Title: SSRP1 – FACT complex subunit SSRP1, Chlorocebus sabaeus

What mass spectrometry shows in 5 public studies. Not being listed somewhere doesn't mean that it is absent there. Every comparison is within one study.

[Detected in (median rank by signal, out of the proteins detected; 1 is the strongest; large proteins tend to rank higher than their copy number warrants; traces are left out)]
  COS-7 cells: rank 300 of 7900 (1 study)
  Vero E6 cells (Chlorocebus sabaeus with Severe acute respiratory syndrome coronavirus 2): rank 590 of 4300 (4 studies, 300 to 1000)
  Vero E6 cells: rank 650 of 5100 (2 studies, 220 to 1100)